# NDUFA8, NADH dehydrogenase [ubiquinone] 1 alpha subcomplex subunit 8 in Bos taurus

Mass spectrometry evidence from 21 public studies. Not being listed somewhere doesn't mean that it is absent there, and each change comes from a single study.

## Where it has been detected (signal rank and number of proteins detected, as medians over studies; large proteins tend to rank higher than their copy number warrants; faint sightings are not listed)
sperm | rank 250 of 1700 (3 studies, 180 to 350)
granulosa cells | rank 470 of 4100 (1 study)
myoblasts | rank 550 of 4800 (1 study)
cerebral cortex | rank 340 of 1200 (1 study)
longissimus thoracis muscle | rank 290 of 600 (1 study)
skeletal muscle | rank 440 of 940 (1 study)
kidney | rank 1100 of 5200 (1 study)
rumen epithelium | rank 1100 of 3000 (1 study)
endometrial epithelial cells | rank 870 of 1700 (1 study)
cumulus cells | rank 1100 of 2100 (1 study)
testis | rank 1500 of 4400 (1 study)
anterior pituitary | rank 1500 of 3800 (1 study)
MDBK cells | rank 1400 of 3100 (1 study)
MDBK cells (Bos taurus with Caprine alphaherpesvirus 1) | rank 1400 of 3100 (1 study)
arcuate nucleus | rank 1700 of 4300 (1 study)
corpus luteum | rank 1100 of 1700 (1 study)
blastocyst | rank 1500 of 2300 (1 study)

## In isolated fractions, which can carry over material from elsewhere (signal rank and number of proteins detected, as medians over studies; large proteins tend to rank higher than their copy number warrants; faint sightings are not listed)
heart, mitochondria | rank 54 of 3500 (1 study)
rod outer segments, membranes | rank 330 of 2900 (1 study)
liver, membranes | rank 250 of 1000 (1 study)

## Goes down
corpus luteum of German Fleckvieh dairy cows; pregnancy month >7 vs month 1-2: 2.1x (n=8)